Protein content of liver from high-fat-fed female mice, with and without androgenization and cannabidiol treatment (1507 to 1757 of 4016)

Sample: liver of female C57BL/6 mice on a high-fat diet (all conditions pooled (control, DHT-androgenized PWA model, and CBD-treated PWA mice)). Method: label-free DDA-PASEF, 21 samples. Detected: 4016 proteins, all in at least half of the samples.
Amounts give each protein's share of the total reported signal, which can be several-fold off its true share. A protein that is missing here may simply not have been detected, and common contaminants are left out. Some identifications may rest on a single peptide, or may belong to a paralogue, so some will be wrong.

1507. RNA-binding protein Raly (Raly): 61 ppm
1508. NADH dehydrogenase [ubiquinone] 1 alpha subcomplex subunit 9, mitochondrial (Ndufa9): 61 ppm
1509. PDZ and LIM domain protein 5 (Pdlim5): 61 ppm
1510. Dual specificity mitogen-activated protein kinase kinase 1 (Map2k1): 61 ppm
1511. Cation-dependent mannose-6-phosphate receptor (M6pr): 61 ppm
1512. Phospholipid hydroperoxide glutathione peroxidase GPX4 (Gpx4): 61 ppm
1513. Vacuolar protein sorting-associated protein 26A (Vps26a): 60 ppm
1514. Constitutive coactivator of PPAR-gamma-like protein 1 (FAM120A): 60 ppm
1515. Heat shock protein beta-1 (Hspb1): 60 ppm
1516. Adenylosuccinate synthetase isozyme 2 (Adss2): 60 ppm
1517. Etoposide-induced protein 2.4 (Ei24): 60 ppm
1518. E3 UFM1-protein ligase 1 (Ufl1): 60 ppm
1519. Protein transport protein Sec23A (Sec23a): 60 ppm
1520. Dehydrogenase/reductase SDR family member 7 (Dhrs7): 60 ppm
1521. Heat shock protein 105 kDa (Hsph1): 60 ppm
1522. Fatty-acid amide hydrolase 1 (Faah): 60 ppm
1523. Voltage-gated monoatomic cation channel TMEM109 (Tmem109): 60 ppm, seen in 20 of 21
1524. Mitochondrial import inner membrane translocase subunit TIM50 (Timm50): 60 ppm
1525. Plectin (Plec): 60 ppm
1526. Cytoplasmic dynein 1 heavy chain 1 (Dync1h1): 60 ppm
1527. Translational activator of cytochrome c oxidase 1 (Taco1): 60 ppm
1528. Target of Myb1 membrane trafficking protein (Tom1): 60 ppm
1529. Protein transport protein Sec61 subunit gamma (Sec61g): 60 ppm, seen in 20 of 21
1530. Dynamin-2 (Dnm2): 59 ppm
1531. Proteasome subunit beta type-3 (Psmb3): 59 ppm
1532. Eukaryotic peptide chain release factor subunit 1 (Etf1): 59 ppm
1533. Guanine deaminase (Gda): 59 ppm
1534. ELKS/Rab6-interacting/CAST family member 1 (Erc1): 59 ppm
1535. Calcineurin B homologous protein 1 (Chp1): 59 ppm
1536. Equilibrative nucleoside transporter 1 (Slc29a1): 59 ppm
1537. Guanine nucleotide-binding protein G(s) subunit alpha isoforms short (Gnas): 59 ppm
1538. Ubiquitin carboxyl-terminal hydrolase isozyme L5 (Uchl5): 59 ppm
1539. Calcium-regulated heat stable protein 1 (Carhsp1): 59 ppm
1540. rRNA 2'-O-methyltransferase fibrillarin (Fbl): 59 ppm
1541. Immunoglobulin kappa constant (Igkc): 59 ppm
1542. Large ribosomal subunit protein mL64 (Gadd45gip1): 59 ppm
1543. Lysophospholipid acyltransferase 5 (Lpcat3): 58 ppm
1544. Ras-related protein Rab-1B (Rab1b): 58 ppm
1545. Bifunctional purine biosynthesis protein ATIC (Atic): 58 ppm
1546. L-2-hydroxyglutarate dehydrogenase, mitochondrial (L2hgdh): 58 ppm
1547. 3'(2'),5'-bisphosphate nucleotidase 1 (Bpnt1): 58 ppm
1548. Large ribosomal subunit protein mL62 (Mrpl58): 58 ppm
1549. GTPase HRas (Hras): 58 ppm
1550. Hydroxylysine kinase (Hykk): 58 ppm
1551. Napsin-A (Napsa): 58 ppm, seen in 14 of 21
1552. IST1 homolog (Ist1): 58 ppm
1553. Large ribosomal subunit protein mL38 (Mrpl38): 58 ppm
1554. Polymerase delta-interacting protein 2 (Poldip2): 58 ppm
1555. Very-long-chain (3R)-3-hydroxyacyl-CoA dehydratase 3 (Hacd3): 58 ppm
1556. Required for excision 1-B domain-containing protein (Rex1bd): 58 ppm
1557. Histone deacetylase 1 (Hdac1): 58 ppm
1558. Syntaxin-17 (Stx17): 58 ppm
1559. Glutathione reductase, mitochondrial (Gsr): 58 ppm
1560. U2 small nuclear ribonucleoprotein A' (Snrpa1): 58 ppm
1561. 3-oxoacyl-[acyl-carrier-protein] reductase (Cbr4): 58 ppm
1562. Calpastatin (Cast): 58 ppm
1563. Unconventional myosin-IXb (Myo9b): 58 ppm, seen in 12 of 21
1564. Integrin alpha-5 (Itga5): 58 ppm
1565. Amine oxidase [flavin-containing] A (Maoa): 57 ppm
1566. Macrophage mannose receptor 1 (Mrc1): 57 ppm
1567. Cytochrome P450 4A14 (Cyp4a14): 57 ppm
1568. Nucleolar protein 56 (Nop56): 57 ppm
1569. Thiosulfate sulfurtransferase/rhodanese-like domain-containing protein 3 (Tstd3): 57 ppm
1570. Nucleoprotein TPR (Tpr): 57 ppm
1571. Signal recognition particle receptor subunit beta (Srprb): 57 ppm
1572. Delta(24)-sterol reductase (Dhcr24): 57 ppm
1573. Retinol dehydrogenase 11 (Rdh11): 57 ppm
1574. RING finger protein 208 (Rnf208): 57 ppm, seen in 12 of 21
1575. Collagen alpha-1(XVIII) chain (Col18a1): 57 ppm
1576. Acyl-CoA desaturase 1 (Scd1): 57 ppm
1577. Protein OS-9 (Os9): 57 ppm
1578. Small glutamine-rich tetratricopeptide repeat-containing protein alpha (Sgta): 56 ppm
1579. Programmed cell death protein 4 (Pdcd4): 56 ppm
1580. Lamina-associated polypeptide 2, isoforms alpha/zeta (Tmpo): 56 ppm
1581. PC4 and SFRS1-interacting protein (Psip1): 56 ppm
1582. Protein S100-A9 (S100a9): 56 ppm
1583. A-kinase anchor protein 1, mitochondrial (Akap1): 56 ppm
1584. Small ribosomal subunit protein bS1m (Mrps28): 56 ppm
1585. Twinfilin-1 (Twf1): 56 ppm
1586. Mitochondrial-processing peptidase subunit alpha (Pmpca): 56 ppm
1587. FGGY carbohydrate kinase domain-containing protein (Fggy): 56 ppm
1588. Serine beta-lactamase-like protein LACTB, mitochondrial (Lactb): 56 ppm
1589. Nuclear protein localization protein 4 homolog (Nploc4): 56 ppm
1590. Protein S100-A6 (S100a6): 56 ppm
1591. Afadin (Afdn): 56 ppm
1592. Charged multivesicular body protein 4b (Chmp4b): 55 ppm
1593. UDP-glucose:glycoprotein glucosyltransferase 1 (Uggt1): 55 ppm
1594. Sphingosine-1-phosphate lyase 1 (Sgpl1): 55 ppm
1595. Sorbin and SH3 domain-containing protein 1 (Sorbs1): 55 ppm
1596. Calpain small subunit 1 (Capns1): 55 ppm
1597. Large ribosomal subunit protein mL50 (Mrpl50): 55 ppm
1598. Sedoheptulokinase (Shpk): 55 ppm
1599. Adaptin ear-binding coat-associated protein 1 (Necap1): 55 ppm, seen in 15 of 21
1600. DnaJ homolog subfamily B member 12 (Dnajb12): 55 ppm
1601. Serrate RNA effector molecule homolog (Srrt): 55 ppm
1602. Torsin-1A-interacting protein 2 (Tor1aip2): 55 ppm
1603. Molybdopterin synthase sulfur carrier subunit (Mocs2): 55 ppm
1604. Kinesin light chain 4 (Klc4): 55 ppm
1605. Torsin-1A-interacting protein 1 (Tor1aip1): 55 ppm
1606. COMM domain-containing protein 2 (Commd2): 55 ppm
1607. Ceruloplasmin (Cp): 55 ppm
1608. NADH dehydrogenase [ubiquinone] 1 alpha subcomplex assembly factor 3 (Ndufaf3): 55 ppm
1609. Complement C4-B (C4b): 55 ppm
1610. PRA1 family protein 3 (Arl6ip5): 55 ppm, seen in 20 of 21
1611. ADP/ATP translocase 1 (Slc25a4): 54 ppm, seen in 19 of 21
1612. RNA-binding protein with multiple splicing 2 (Rbpms2): 54 ppm
1613. Peroxisomal membrane protein 2 (Pxmp2): 54 ppm
1614. Uncharacterized protein C1orf50 homolog (Q5EBG8): 54 ppm
1615. Protein AMBP (Ambp): 54 ppm
1616. Protein FAM234A (Fam234a): 54 ppm
1617. DNA topoisomerase 1 (Top1): 54 ppm
1618. Nucleosome assembly protein 1-like 1 (Nap1l1): 54 ppm
1619. UPF0696 protein C11orf68 homolog (Bles03): 54 ppm
1620. Acyl-coenzyme A thioesterase THEM4 (Them4): 54 ppm
1621. CDK5 regulatory subunit-associated protein 3 (Cdk5rap3): 54 ppm
1622. Arginine and glutamate-rich protein 1 (Arglu1): 54 ppm
1623. Small ubiquitin-related modifier 1 (Sumo1): 54 ppm
1624. Protein transport protein Sec24A (Sec24a): 54 ppm
1625. Aldehyde dehydrogenase family 16 member A1 (Aldh16a1): 54 ppm
1626. Septin-9 (Septin9): 54 ppm
1627. 15-hydroxyprostaglandin dehydrogenase [NAD(+)] (Hpgd): 54 ppm
1628. Putative RNA-binding protein Luc7-like 2 (Luc7l2): 54 ppm
1629. Eukaryotic translation initiation factor 3 subunit B (Eif3b): 53 ppm
1630. Serine/threonine-protein phosphatase PP1-alpha catalytic subunit (Ppp1ca): 53 ppm
1631. Integrin alpha-1 (Itga1): 53 ppm
1632. GTPase IMAP family member 4 (Gimap4): 53 ppm
1633. Sorting nexin-6 (Snx6): 53 ppm
1634. Acyl-CoA 6-desaturase (Fads2): 53 ppm
1635. Solute carrier family 22 member 2 (Slc22a2): 53 ppm
1636. Desmoplakin (Dsp): 53 ppm
1637. Alpha-2-antiplasmin (Serpinf2): 53 ppm
1638. Stromal cell-derived factor 2-like protein 1 (Sdf2l1): 53 ppm
1639. Ras suppressor protein 1 (Rsu1): 53 ppm
1640. CAAX prenyl protease 1 homolog (Zmpste24): 53 ppm
1641. Cytochrome c oxidase assembly factor 7 (Coa7): 53 ppm
1642. Proteasome subunit beta type-5 (Psmb5): 53 ppm
1643. Inter-alpha-trypsin inhibitor heavy chain H2 (Itih2): 53 ppm
1644. Dynamin-1-like protein (Dnm1l): 53 ppm
1645. H/ACA ribonucleoprotein complex subunit 1 (Gar1): 53 ppm
1646. Purine nucleoside phosphorylase (Pnp): 53 ppm
1647. High mobility group protein B3 (Hmgb3): 53 ppm
1648. Transmembrane 9 superfamily member 4 (Tm9sf4): 53 ppm
1649. Histamine N-methyltransferase (Hnmt): 53 ppm
1650. Carbonic anhydrase-related protein (Ca8): 53 ppm
1651. V-type proton ATPase subunit E 1 (Atp6v1e1): 53 ppm
1652. ATP-binding cassette sub-family E member 1 (Abce1): 53 ppm
1653. THO complex subunit 4 (Alyref): 53 ppm
1654. Phosphopantothenate--cysteine ligase (Ppcs): 52 ppm
1655. Large ribosomal subunit protein mL40 (Mrpl40): 52 ppm
1656. Palmdelphin (Palmd): 52 ppm
1657. 26S proteasome non-ATPase regulatory subunit 5 (Psmd5): 52 ppm
1658. Signal peptidase complex subunit 2 (Spcs2): 52 ppm
1659. Fragile X messenger ribonucleoprotein 1 (Fmr1): 52 ppm
1660. Charged multivesicular body protein 3 (Chmp3): 52 ppm
1661. Osteoclast-stimulating factor 1 (Ostf1): 52 ppm
1662. COP9 signalosome complex subunit 8 (Cops8): 52 ppm
1663. NADH dehydrogenase [ubiquinone] 1 alpha subcomplex subunit 3 (Ndufa3): 52 ppm
1664. Apolipoprotein C-II (Apoc2): 52 ppm, seen in 19 of 21
1665. Nuclear mitotic apparatus protein 1 (Numa1): 52 ppm
1666. E3 ubiquitin-protein ligase UBR5 (Ubr5): 52 ppm, seen in 15 of 21
1667. Large ribosomal subunit protein eL20 (Rpl18a): 52 ppm
1668. Golgi reassembly-stacking protein 2 (Gorasp2): 52 ppm
1669. Golgi-associated PDZ and coiled-coil motif-containing protein (Gopc): 52 ppm
1670. Splicing factor 3A subunit 1 (Sf3a1): 52 ppm
1671. 26S proteasome non-ATPase regulatory subunit 8 (Psmd8): 52 ppm
1672. E3 ubiquitin-protein ligase HECTD1 (Hectd1): 52 ppm
1673. Aquaporin-9 (Aqp9): 52 ppm
1674. Macrophage-capping protein (Capg): 51 ppm
1675. Ig alpha chain C region (P01878): 51 ppm
1676. NADPH:adrenodoxin oxidoreductase, mitochondrial (Fdxr): 51 ppm
1677. Immunoglobulin heavy constant mu (Ighm): 51 ppm
1678. All-trans-retinol dehydrogenase [NAD(+)] ADH4 (Adh4): 51 ppm
1679. 1-acyl-sn-glycerol-3-phosphate acyltransferase gamma (Agpat3): 51 ppm
1680. Ras-related protein Ral-B (Ralb): 51 ppm
1681. Titin (Ttn): 51 ppm, seen in 20 of 21
1682. Heterogeneous nuclear ribonucleoprotein H2 (Hnrnph2): 51 ppm
1683. Procathepsin L (Ctsl): 51 ppm
1684. Phenylalanine--tRNA ligase alpha subunit (Farsa): 51 ppm
1685. Alanyl-tRNA editing protein Aarsd1 (Aarsd1): 51 ppm
1686. SEC23-interacting protein (Sec23ip): 51 ppm
1687. sn-1-specific diacylglycerol lipase ABHD11 (Abhd11): 51 ppm
1688. Hydroxyacid-oxoacid transhydrogenase, mitochondrial (Adhfe1): 51 ppm
1689. General transcription factor II-I (Gtf2i): 51 ppm
1690. eIF5-mimic protein 2 (Bzw1): 51 ppm
1691. Protein S100-A11 (S100a11): 51 ppm, seen in 20 of 21
1692. Ubiquitin domain-containing protein UBFD1 (Ubfd1): 51 ppm
1693. Monoglyceride lipase (Mgll): 50 ppm
1694. Optic atrophy 3 protein homolog (Opa3): 50 ppm, seen in 20 of 21
1695. Peptidyl-prolyl cis-trans isomerase NIMA-interacting 4 (Pin4): 50 ppm
1696. NAD-dependent protein deacylase sirtuin-5, mitochondrial (Sirt5): 50 ppm
1697. Leucine-rich repeat-containing protein 47 (Lrrc47): 50 ppm
1698. Large ribosomal subunit protein bL17m (Mrpl17): 50 ppm
1699. Glycine--tRNA ligase (Gars1): 50 ppm
1700. WD repeat-containing protein 44 (Wdr44): 50 ppm, seen in 18 of 21
1701. Ectonucleotide pyrophosphatase/phosphodiesterase family member 1 (Enpp1): 50 ppm
1702. Phytanoyl-CoA dioxygenase domain-containing protein 1 (Phyhd1): 50 ppm
1703. DDRGK domain-containing protein 1 (Ddrgk1): 50 ppm
1704. Adenylyltransferase and sulfurtransferase MOCS3 (Mocs3): 50 ppm, seen in 13 of 21
1705. Transmembrane protein 19 (Tmem19): 50 ppm
1706. Large ribosomal subunit protein uL18m (Mrpl18): 50 ppm
1707. Splicing factor 3B subunit 1 (Sf3b1): 50 ppm
1708. ATP-binding cassette sub-family A member 6 (Abca6): 50 ppm
1709. Myosin light chain kinase, smooth muscle (Mylk): 50 ppm
1710. Unconventional myosin-Ie (Myo1e): 50 ppm
1711. ATP-dependent RNA helicase DHX15 (Dhx15): 49 ppm
1712. CXXC motif containing zinc binding protein (Czib): 49 ppm
1713. Eukaryotic translation initiation factor 2A (Eif2a): 49 ppm
1714. Tensin-1 (Tns1): 49 ppm
1715. NHL repeat-containing protein 3 (Nhlrc3): 49 ppm
1716. Epsin-1 (Epn1): 49 ppm
1717. Septin-11 (Septin11): 49 ppm
1718. Syntaxin-4 (Stx4): 49 ppm
1719. Ras-related protein Ral-A (Rala): 49 ppm
1720. Lysosomal acid glucosylceramidase (Gba1): 49 ppm
1721. Calcium load-activated calcium channel (Tmco1): 49 ppm
1722. Reticulon-3 (Rtn3): 49 ppm
1723. Leucine-rich repeat flightless-interacting protein 2 (Lrrfip2): 49 ppm
1724. CD2-associated protein (Cd2ap): 49 ppm
1725. TAR DNA-binding protein 43 (Tardbp): 49 ppm
1726. Mitotic checkpoint protein BUB3 (Bub3): 49 ppm
1727. Serpin B6 (Serpinb6): 49 ppm
1728. Mitochondrial import inner membrane translocase subunit TIM14 (Dnajc19): 49 ppm
1729. Methionine-R-sulfoxide reductase B2, mitochondrial (Msrb2): 49 ppm
1730. N-acetylneuraminate-9-phosphate synthase (Nans): 49 ppm
1731. ADP-ribosylation factor-like protein 3 (Arl3): 49 ppm
1732. Ribosome maturation protein SBDS (Sbds): 49 ppm
1733. Actin-binding protein WASF2 (Wasf2): 49 ppm
1734. 3-keto-steroid reductase/17-beta-hydroxysteroid dehydrogenase 7 (Hsd17b7): 49 ppm
1735. Bcl-2-like protein 13 (Bcl2l13): 48 ppm
1736. Elongation factor-like GTPase 1 (Efl1): 48 ppm
1737. Very-long-chain (3R)-3-hydroxyacyl-CoA dehydratase 2 (Hacd2): 48 ppm, seen in 20 of 21
1738. Mitochondrial pyruvate carrier 1 (Mpc1): 48 ppm
1739. BOS complex subunit NOMO1 (Nomo1): 48 ppm
1740. Isochorismatase domain-containing protein 2A (Isoc2a): 48 ppm
1741. Arylsulfatase B (Arsb): 48 ppm
1742. 5'-nucleotidase (Nt5e): 48 ppm
1743. Platelet-activating factor acetylhydrolase IB subunit alpha1 (Pafah1b3): 48 ppm
1744. BRCA2 and CDKN1A-interacting protein (Bccip): 48 ppm
1745. 182 kDa tankyrase-1-binding protein (Tnks1bp1): 48 ppm
1746. Antigen-presenting glycoprotein CD1d1 (Cd1d1): 48 ppm
1747. COP9 signalosome complex subunit 7a (Cops7a): 48 ppm
1748. Plasma protease C1 inhibitor (Serping1): 48 ppm
1749. Sarcoplasmic/endoplasmic reticulum calcium ATPase 1 (Atp2a1): 48 ppm
1750. Extracellular matrix protein 1 (Ecm1): 48 ppm
1751. cAMP-dependent protein kinase type II-alpha regulatory subunit (Prkar2a): 48 ppm
1752. Serine/threonine-protein kinase OSR1 (Oxsr1): 48 ppm
1753. Ragulator complex protein LAMTOR5 (Lamtor5): 48 ppm
1754. Trans-Golgi network integral membrane protein 1 (Tgoln1): 48 ppm
1755. Septin-7 (Septin7): 48 ppm
1756. Elongation factor G, mitochondrial (Gfm1): 48 ppm
1757. Cytidine monophosphate-N-acetylneuraminic acid hydroxylase (Cmah): 47 ppm